# Proteins of the flagellar membrane and matrix fraction in wild-type Chlamydomonas reinhardtii (rows 1–280 of 560)

Flagella were detached from wild-type Chlamydomonas reinhardtii cells (strain CC-125) with dibucaine and extracted with a mild non-ionic detergent. The insoluble axonemes were pelleted, leaving a soluble 'membrane and matrix' fraction that holds the flagellar membrane, the fluid matrix and the intraflagellar transport (IFT) machinery. IFT trains, built from IFT-A and IFT-B complexes, carry cargo along the axoneme: kinesin-2 moves them toward the tip, and cytoplasmic dynein 2 returns them to the cell body. This wild-type profile serves as the reference for mutants lacking IFT139 or the dynein-2 heavy chain DHC1b.

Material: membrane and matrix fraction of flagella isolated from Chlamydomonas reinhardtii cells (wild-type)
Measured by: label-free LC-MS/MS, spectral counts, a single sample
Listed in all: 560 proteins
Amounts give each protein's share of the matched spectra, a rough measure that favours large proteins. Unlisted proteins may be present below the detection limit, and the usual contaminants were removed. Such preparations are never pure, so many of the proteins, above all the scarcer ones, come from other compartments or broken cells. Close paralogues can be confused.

| Rank | Gene | Protein | Share (%) |
| --- | --- | --- | --- |
| 1 | Q84X68 | Flagella membrane glycoprotein 1B | 18 |
| 2 | FAP12 | Flagellar associated protein | 3.2 |
| 3 | TUBA1 | Tubulin alpha-1 chain | 3 |
| 4 | EEF1 | Eukaryotic translation elongation factor 1 alpha 1 | 2.5 |
| 5 | DHC1B | Cytoplasmic dynein 2 heavy chain 1 | 1.8 |
| 6 | RYR1 | Ryanodine-inositol 1,4,5-triphosphate receptor Ca2+ channel | 1.8 |
| 7 | TUBB1 | Tubulin beta-1/beta-2 chain | 1.8 |
| 8 | PGH1 | Enolase | 1.6 |
| 9 | ANK17 | Flagellar associated protein | 1.6 |
| 10 | ICL1 | Isocitrate lyase | 1.3 |
| 11 | FAP39 | Flagellar associated protein, calcium-transporting ATPase | 1.3 |
| 12 | IFT172 | Intraflagellar transport protein 172 | 1 |
| 13 | A8JDX8 | Pyruvate kinase | 0.91 |
| 14 | MST1 | Mastigoneme-like flagellar protein | 0.9 |
| 15 | IFT139 | Intraflagellar transport protein 139 | 0.82 |
| 16 | METE | Cobalamin-independent methionine synthase | 0.71 |
| 17 | IFT140 | Intraflagellar transport particle protein IFT140 | 0.68 |
| 18 | Q6JIY9 | Flagellar adenylate kinase | 0.67 |
| 19 | EFG2 | Elongation factor 2 | 0.64 |
| 20 | FAP170 | Flagellar associated protein | 0.6 |
| 21 | FAP24 | Flagellar associated protein | 0.6 |
| 22 | SAH1 | Adenosylhomocysteinase | 0.56 |
| 23 | ARFA1A | Small ARF-related GTPase | 0.56 |
| 24 | UBA1 | Ubiquitin-activating enzyme E1 | 0.55 |
| 25 | FAP26 | Flagellar associated protein | 0.54 |
| 26 | IFT74 | Intraflagellar transport protein 74 | 0.53 |
| 27 | FAP154 | Flagellar associated protein | 0.53 |
| 28 | IFT144 | Intraflagellar transport protein 144 | 0.53 |
| 29 | PP2C4 | Protein phosphatase 2C-like protein | 0.49 |
| 30 | CPKG1 | cGMP-dependent protein kinase | 0.47 |
| 31 | PHOT | Phototropin | 0.46 |
| 32 | FAP208 | Flagella associated protein | 0.46 |
| 33 | FAP164 | Flagella associated protein | 0.46 |
| 34 | IFT122 | Intraflagellar transport protein 122 | 0.44 |
| 35 | IFT88 | Intraflagellar transport particle protein 88 | 0.44 |
| 36 | A5Z0S9 | Intraflagellar transport protein 80 | 0.43 |
| 37 | P04352 | Calmodulin | 0.41 |
| 38 | Q946G4 | Intraflagellar transport protein component IFT52 | 0.4 |
| 39 | ACA2 | Calcium-transporting ATPase | 0.38 |
| 40 | CHLREDRAFT_111330 | Methylenetetrahydrofolate reductase | 0.38 |
| 41 | CHLREDRAFT_145770 | Elongation factor EF-3 | 0.38 |
| 42 | CHLRE_02g141400v5 | Phosphoenolpyruvate carboxykinase, splice variant | 0.38 |
| 43 | DHC2 | Dynein heavy chain 2 | 0.37 |
| 44 | FAP118 | Flagellar associated protein | 0.37 |
| 45 | DYF13 | Intraflagellar transport protein 56 | 0.34 |
| 46 | IFT81 | Intraflagellar transport protein 81 | 0.34 |
| 47 | CDC48 | Flagellar associated protein | 0.34 |
| 48 | FAP16 | Flagellar associated protein | 0.33 |
| 49 | CHLREDRAFT_141580 | Predicted protein | 0.33 |
| 50 | FAP116 | Flagellar associated protein | 0.33 |
| 51 | erb14 | 14-3-3 protein | 0.33 |
| 52 | ODA11 | Flagellar outer dynein arm heavy chain alpha | 0.32 |
| 53 | CL-PK2 | Cyclic nucreotide dependent protein kinase II | 0.32 |
| 54 | DHC9 | Dynein heavy chain 9 | 0.31 |
| 55 | FAP259 | Flagellar associated protein | 0.31 |
| 56 | FAP5 | Flagellar associated protein | 0.31 |
| 57 | CrCDPK1 | Calcium-dependent protein kinase | 0.31 |
| 58 | DHC6 | Dynein heavy chain 6 | 0.31 |
| 59 | FAP148 | Flagellar associated protein | 0.29 |
| 60 | KLP1 | Kinesin-like protein | 0.28 |
| 61 | CHLREDRAFT_184895 | CBS domain-containing protein | 0.27 |
| 62 | TRXH | Thioredoxin H-type | 0.27 |
| 63 | FAP177 | Flagellar associated protein | 0.27 |
| 64 | CYN19-2 | Peptidyl-prolyl cis-trans isomerase | 0.27 |
| 65 | FAP215 | Flagellar associated protein | 0.27 |
| 66 | FAP28 | Flagellar associated protein | 0.25 |
| 67 | IFT46 | Intraflagellar transport protein 46 | 0.25 |
| 68 | A8HVU5 | Phosphoglycerate mutase | 0.25 |
| 69 | P52908 | 14-3-3-like protein | 0.25 |
| 70 | Cah6 | Carbonic anhydrase | 0.24 |
| 71 | CHLREDRAFT_194630 | Predicted protein | 0.24 |
| 72 | FAP262 | Flagellar associated protein | 0.23 |
| 73 | CHLREDRAFT_116240 | Hydin-like protein | 0.23 |
| 74 | VLE | Subtilase-like serine protease | 0.22 |
| 75 | FAP272 | Flagellar associated protein, calmodulin-like protein | 0.22 |
| 76 | FAP31 | Flagellar associated protein | 0.21 |
| 77 | FAP22 | Flagellar associated protein, qilin-like protein | 0.21 |
| 78 | FKB12 | Peptidylprolyl isomerase | 0.2 |
| 79 | CHLREDRAFT_186253 | Predicted protein | 0.2 |
| 80 | FAP226 | Flagellar associated protein | 0.2 |
| 81 | ODA4 | Dynein beta chain, flagellar outer arm | 0.2 |
| 82 | METM | S-adenosylmethionine synthase | 0.2 |
| 83 | CHLREDRAFT_123538 | Predicted protein | 0.2 |
| 84 | ARL3 | ADP-ribosylation factor-like protein 3 | 0.2 |
| 85 | CFAP70 | Cilia- and flagella-associated protein 70 | 0.2 |
| 86 | PP1A | Serine/threonine-protein phosphatase | 0.19 |
| 87 | CHLREDRAFT_121110 | Predicted protein | 0.19 |
| 88 | ODA2 | Flagellar outer dynein arm heavy chain gamma | 0.18 |
| 89 | CHLREDRAFT_182781 | Armadillo/beta-catenin-like repeat family protein | 0.18 |
| 90 | GLN1 | Glutamine synthetase cytosolic isozyme | 0.18 |
| 91 | SHMT2 | Serine hydroxymethyltransferase | 0.18 |
| 92 | FAP18 | Flagellar associated protein | 0.18 |
| 93 | FAP29 | Flagellar associated protein | 0.18 |
| 94 | FAP191 | Flagellar associated protein, quinone reductase-like protein | 0.18 |
| 95 | IDH3 | Isocitrate dehydrogenase | 0.18 |
| 96 | FAS2 | Fasciclin-like protein | 0.18 |
| 97 | CDPK1 | Calcium-dependent protein kinase 1 | 0.18 |
| 98 | CHLREDRAFT_191810 | Predicted protein | 0.17 |
| 99 | CHLREDRAFT_82920 | Predicted protein | 0.17 |
| 100 | HSP70A | Heat shock protein 70A | 0.17 |
| 101 | ALA2 | Phospholipid-transporting ATPase | 0.17 |
| 102 | DHC7 | Dynein heavy chain 7 | 0.16 |
| 103 | FAP162 | Flagellar associated protein | 0.16 |
| 104 | FAP131 | Flagellar associated protein | 0.16 |
| 105 | CHLREDRAFT_153242 | cGMP-dependent protein kinase | 0.16 |
| 106 | ATPvA1 | Vacuolar ATP synthase, subunit A | 0.16 |
| 107 | DHC1 | Dynein-1-alpha heavy chain, flagellar inner arm I1 complex | 0.16 |
| 108 | IFT57 | Intraflagellar transport protein 57 | 0.16 |
| 109 | CHLREDRAFT_131550 | Protein phosphatase 2A regulatory subunit | 0.16 |
| 110 | FAP103 | Nucleoside diphosphate kinase | 0.16 |
| 111 | CHLRE_10g456050v5 | NAD(P)H dehydrogenase (quinone) | 0.16 |
| 112 | CHLREDRAFT_129367 | Predicted protein | 0.16 |
| 113 | FAP228 | Flagellar associated protein, callose synthase-like protein | 0.16 |
| 114 | P53498 | Actin | 0.16 |
| 115 | FAS3 | Fasciclin-like protein | 0.15 |
| 116 | FAP7 | Flagella associated protein | 0.15 |
| 117 | IFT43 | Intraflagellar transport protein 43 | 0.15 |
| 118 | CHLREDRAFT_152928 | Flagellar protein | 0.15 |
| 119 | ATPvB | Vacuolar ATP synthase subunit B | 0.15 |
| 120 | CFAP44 | Cilia- and flagella-associated protein 44 | 0.15 |
| 121 | FAP204 | Obg-like ATPase 1 | 0.15 |
| 122 | UGD2 | UDP-glucose 6-dehydrogenase | 0.15 |
| 123 | GDIC1 | Guanosine nucleotide diphosphate dissociation inhibitor | 0.15 |
| 124 | CHLREDRAFT_192884 | Predicted protein | 0.14 |
| 125 | FAP79 | Flagellar associated protein | 0.14 |
| 126 | EB1 | Microtubule plus-end binding protein | 0.14 |
| 127 | CFAP65 | Cilia- and flagella-associated protein 65 | 0.14 |
| 128 | DHC10 | Dynein-1-beta heavy chain, flagellar inner arm I1 complex | 0.14 |
| 129 | FAK1 | ODA5-associated flagellar adenylate kinase | 0.14 |
| 130 | FAP268 | Flagella associated protein | 0.14 |
| 131 | IFT25 | Intraflagellar transport protein 25 | 0.13 |
| 132 | FAP138 | Flagellar associated protein | 0.13 |
| 133 | FAP75 | Flagellar associated protein | 0.13 |
| 134 | HSP90A | Heat shock protein 90A | 0.13 |
| 135 | RSP1 | Flagellar radial spoke protein 1 | 0.13 |
| 136 | DIC5 | FAP133 | 0.13 |
| 137 | GUA1 | GMP synthetase | 0.13 |
| 138 | FAP179 | Flagellar associated protein | 0.13 |
| 139 | GSK3 | Glycogen synthase kinase 3 | 0.13 |
| 140 | YPTC1 | GTP-binding protein YPTC1 | 0.13 |
| 141 | SBD1 | Selenium binding protein | 0.13 |
| 142 | PKL1 | Serine/threonine-protein phosphatase | 0.13 |
| 143 | LF5 | Long flagella protein 5 | 0.13 |
| 144 | FAP224 | Flagellar associated protein | 0.13 |
| 145 | IFT27 | Intraflagellar transport protein 27 | 0.13 |
| 146 | UBC7 | Ubiquitin-protein ligase | 0.13 |
| 147 | RABB1 | Small rab-related GTPase | 0.12 |
| 148 | CHLRE_05g232750v5 | NIMA-related kinase 4 | 0.12 |
| 149 | CHLREDRAFT_182699 | Calcium-dependent protein kinase | 0.12 |
| 150 | PTP1 | Protein tyrosine phosphatase 1 | 0.12 |
| 151 | UBQ2 | Bi-ubiquitin | 0.12 |
| 152 | DHC5 | Dynein heavy chain 5 | 0.12 |
| 153 | A8J8Z2 | Phosphoglucomutase | 0.12 |
| 154 | CHLREDRAFT_194006 | Predicted protein | 0.12 |
| 155 | CHLREDRAFT_194431 | Predicted protein | 0.12 |
| 156 | TEF26 | Predicted protein | 0.11 |
| 157 | PGK1 | Phosphoglycerate kinase | 0.11 |
| 158 | CHLREDRAFT_119290 | Predicted protein | 0.11 |
| 159 | CHLREDRAFT_188942 | Eukaryotic initiation factor 4A-like protein | 0.11 |
| 160 | CHLREDRAFT_184151 | Glycine-rich RNA-binding protein | 0.11 |
| 161 | CHLREDRAFT_191409 | SAP domain-containing protein | 0.11 |
| 162 | PRX2 | 2-cys peroxiredoxin | 0.11 |
| 163 | CHLREDRAFT_39139 | Predicted protein | 0.11 |
| 164 | CHLREDRAFT_117306 | Predicted protein | 0.11 |
| 165 | CHLREDRAFT_147682 | EndoU domain-containing protein | 0.1 |
| 166 | CHLREDRAFT_185032 | SnoaL-like domain-containing protein | 0.1 |
| 167 | FAP277 | Flagellar associated protein, protease inhibitor-like protein | 0.1 |
| 168 | CHLREDRAFT_59450 | Predicted protein | 0.1 |
| 169 | RIB72 | Protofilament ribbon protein of flagellar microtubules | 0.1 |
| 170 | FAP278 | Flagellar associated protein, adenosine kinase-like protein | 0.1 |
| 171 | tufA | Elongation factor Tu, chloroplastic | 0.1 |
| 172 | FAP147 | Flagellar associated protein | 0.1 |
| 173 | CHLREDRAFT_191617 | Aspartyl-tRNA synthetase | 0.1 |
| 174 | ACS3 | Acetyl-coenzyme A synthetase | 0.1 |
| 175 | CHLREDRAFT_132881 | Predicted protein | 0.094 |
| 176 | IDA4 | 28 kDa inner dynein arm light chain, axonemal | 0.094 |
| 177 | gp2 | Cell wall glycoprotein GP2 | 0.094 |
| 178 | CHLREDRAFT_127560 | 10-formyltetrahydrofolate synthetase | 0.094 |
| 179 | EIF5A | Eukaryotic translation initiation factor 5A | 0.094 |
| 180 | FAP217 | Flagellar associated protein | 0.094 |
| 181 | TRP2 | Transient receptor potential ion channel protein | 0.094 |
| 182 | CHLREDRAFT_188858 | Predicted protein | 0.094 |
| 183 | FAP139 | Flagellar associated protein | 0.094 |
| 184 | UBCX | Ubiquitin-conjugating enzyme E2 | 0.094 |
| 185 | CFAP52 | Cilia- and flagella-associated protein 52 | 0.094 |
| 186 | CHLREDRAFT_148833 | Predicted protein | 0.094 |
| 187 | HSP70E | Heat shock protein 70E | 0.094 |
| 188 | CHLREDRAFT_195242 | Predicted protein | 0.094 |
| 189 | CHLREDRAFT_152339 | Predicted protein | 0.086 |
| 190 | IFT20 | Intraflagellar transport particle protein 20 | 0.086 |
| 191 | CHLREDRAFT_177809 | Predicted protein | 0.086 |
| 192 | FAP249 | Flagellar associated protein | 0.086 |
| 193 | D1BLIC | Cytoplasmic dynein 2 light intermediate chain 1 | 0.086 |
| 194 | CHLREDRAFT_188947 | Predicted protein | 0.086 |
| 195 | FAP9 | Intraflagellar transport protein 22 | 0.086 |
| 196 | UGP1 | UDP-glucose pyrophosphorylase | 0.086 |
| 197 | CHLREDRAFT_188148 | Ankyrin | 0.086 |
| 198 | CK1 | Ser/thr kinase | 0.086 |
| 199 | ANK10 | Flagellar associated protein | 0.086 |
| 200 | MAPK6 | Mitogen-activated protein kinase | 0.086 |
| 201 | CHLREDRAFT_186367 | Predicted protein | 0.086 |
| 202 | NRX2 | Nucleoredoxin 2 | 0.086 |
| 203 | ACA1 | Calcium-transporting ATPase | 0.086 |
| 204 | NADP-mdh | NADP-Malate dehydrogenase | 0.086 |
| 205 | RSP7 | Radial spoke protein 7 | 0.086 |
| 206 | CHLREDRAFT_185022 | Enoyl reductase (ER) domain-containing protein | 0.086 |
| 207 | FAP14 | Flagellar associated protein | 0.086 |
| 208 | IPB2 | Importin beta | 0.086 |
| 209 | SERRS2 | Seryl-trna synthetase | 0.086 |
| 210 | CHLREDRAFT_191203 | Predicted protein | 0.086 |
| 211 | CHLREDRAFT_183265 | Predicted protein | 0.078 |
| 212 | FAP269 | Flagellar associated protein | 0.078 |
| 213 | CHLREDRAFT_153901 | Predicted protein | 0.078 |
| 214 | RSP3 | Flagellar radial spoke protein 3 | 0.078 |
| 215 | LIS1 | Lissencephaly protein 1-like | 0.078 |
| 216 | ANK24 | Flagellar associated protein | 0.078 |
| 217 | CHLREDRAFT_183037 | Predicted protein | 0.078 |
| 218 | CHLREDRAFT_150169 | Predicted protein | 0.078 |
| 219 | CHLREDRAFT_172054 | Predicted protein | 0.078 |
| 220 | CHLREDRAFT_150171 | Predicted protein | 0.078 |
| 221 | CHLREDRAFT_178192 | Predicted protein | 0.078 |
| 222 | FAP171 | Flagellar associated protein | 0.078 |
| 223 | FAK2 | Flagellar adenylate kinase | 0.078 |
| 224 | FAP174 | Flagellar associated protein | 0.078 |
| 225 | FAP165 | Flagellar associated protein | 0.078 |
| 226 | MDAR1 | Monodehydroascorbate reductase | 0.078 |
| 227 | CHLREDRAFT_138493 | Lysine--tRNA ligase | 0.078 |
| 228 | CHLREDRAFT_171165 | Fibrocystin-like protein | 0.078 |
| 229 | CHLREDRAFT_93758 | Predicted protein | 0.078 |
| 230 | MDH2 | Malate dehydrogenase | 0.078 |
| 231 | CHLREDRAFT_192488 | EF-hand domain-containing protein | 0.078 |
| 232 | CHLREDRAFT_113074 | Uncharacterized protein | 0.071 |
| 233 | CHLREDRAFT_132099 | Predicted protein | 0.071 |
| 234 | CHLREDRAFT_192974 | Predicted protein | 0.071 |
| 235 | CHLREDRAFT_192162 | Nucleosome assembly protein | 0.071 |
| 236 | CHLREDRAFT_192345 | Predicted protein | 0.071 |
| 237 | UAP56 | Subunit of exon junction complex | 0.071 |
| 238 | BBS3B | ARF-like small GTPase | 0.071 |
| 239 | CGL49 | ARF/SAR superfamily small monomeric GTP binding protein | 0.071 |
| 240 | CHLREDRAFT_153853 | Predicted protein | 0.071 |
| 241 | CHLREDRAFT_140111 | Gliding motility related CaM kinase | 0.071 |
| 242 | FAP88 | Flagellar associated protein | 0.071 |
| 243 | AST1 | Aspartate aminotransferase | 0.071 |
| 244 | CHLREDRAFT_176768 | Predicted protein | 0.071 |
| 245 | CHLREDRAFT_129070 | Uncharacterized protein | 0.071 |
| 246 | CHLREDRAFT_183676 | Uncharacterized protein | 0.071 |
| 247 | PIN4 | Peptidyl-prolyl cis-trans isomerase | 0.063 |
| 248 | RSP4 | Flagellar radial spoke protein 4 | 0.063 |
| 249 | CHLREDRAFT_188646 | Predicted protein | 0.063 |
| 250 | PF20 | Flagellar WD repeat-containing protein Pf20 | 0.063 |
| 251 | CHLREDRAFT_170472 | Predicted protein | 0.063 |
| 252 | CHLREDRAFT_172442 | Predicted protein | 0.063 |
| 253 | CHLREDRAFT_111269 | Predicted protein | 0.063 |
| 254 | E9NQ93 | Carbonic anhydrase | 0.063 |
| 255 | RDP3 | Arsenate reductase | 0.063 |
| 256 | CHLREDRAFT_144760 | Predicted protein | 0.063 |
| 257 | CHLREDRAFT_144918 | Predicted protein | 0.063 |
| 258 | GRX2 | Glutaredoxin, CPYC type | 0.063 |
| 259 | PRX3 | Peroxiredoxin type II | 0.063 |
| 260 | FAP163 | Flagellar associated protein | 0.063 |
| 261 | CHLREDRAFT_183139 | Negatively light-regulated protein | 0.063 |
| 262 | RAN1 | GTP-binding nuclear protein | 0.063 |
| 263 | MOT38 | Predicted protein | 0.063 |
| 264 | FAP93 | Flagellar associated protein | 0.063 |
| 265 | CHLREDRAFT_180538 | Predicted protein | 0.063 |
| 266 | GAPA | Glyceraldehyde-3-phosphate dehydrogenase A, chloroplastic | 0.063 |
| 267 | GPX5 | Glutathione peroxidase-like peroxiredoxin GPX5 | 0.063 |
| 268 | CHLREDRAFT_131583 | Ser/thr protein kinase | 0.055 |
| 269 | IDA7 | Flagellar inner dynein arm I1 intermediate chain IC140 | 0.055 |
| 270 | PP2C1 | Protein phosphatase 2C catalytic subunit | 0.055 |
| 271 | CHLREDRAFT_194003 | Predicted protein | 0.055 |
| 272 | FAS1 | Fasciclin-like protein | 0.055 |
| 273 | FAP113 | Flagellar associated protein | 0.055 |
| 274 | FAP291 | Flagellar associated protein | 0.055 |
| 275 | GAPN1 | Glyceraldehyde 3-phosphate dehydrogenase, nonphosphorylating | 0.055 |
| 276 | SODA | Superoxide dismutase [Mn], mitochondrial | 0.055 |
| 277 | FAP294 | Flagellar associated protein | 0.055 |
| 278 | CHLREDRAFT_121983 | Predicted protein | 0.055 |
| 279 | SPS1m | thermospermine synthase | 0.055 |
| 280 | SM | Putative sphingomylinase | 0.055 |

Values are each protein's share of the spectra in the sample, not absolute amounts. Flagella membrane glycoprotein 1B, the main glycoprotein of the flagellar surface, leads the list by a wide margin. Components of both IFT-A (IFT144, IFT140, IFT139, IFT122) and IFT-B (IFT172, IFT88, IFT81, IFT80, IFT74, IFT56, IFT52) appear among the most abundant proteins, together with the dynein-2 heavy chain DHC1B. Tubulin is also prominent, probably from the soluble pool and from axonemal material carried over in the extract.